Oryza sativa Os04g0487200, Os04g0487200 protein

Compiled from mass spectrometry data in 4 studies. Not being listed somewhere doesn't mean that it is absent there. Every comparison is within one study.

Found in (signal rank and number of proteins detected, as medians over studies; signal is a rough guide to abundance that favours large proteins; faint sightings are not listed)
leaf; rank 1900 of 7500 (3 studies, 1500 to 2600)
shoot; rank 1800 of 4300 (1 study)
shoot (Oryza sativa with Rhizoctonia solani); rank 1800 of 4300 (1 study)
seed; rank 2700 of 6000 (1 study)

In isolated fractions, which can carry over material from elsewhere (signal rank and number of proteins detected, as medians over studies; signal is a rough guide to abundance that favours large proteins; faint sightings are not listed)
shoot, extracellular vesicles; rank 310 of 3900 (1 study)
shoot, extracellular vesicles (Oryza sativa with Rhizoctonia solani); rank 300 of 3300 (1 study)

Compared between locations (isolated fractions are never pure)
Oryza sativa; seed vs leaf: 2.2× lower (n=3)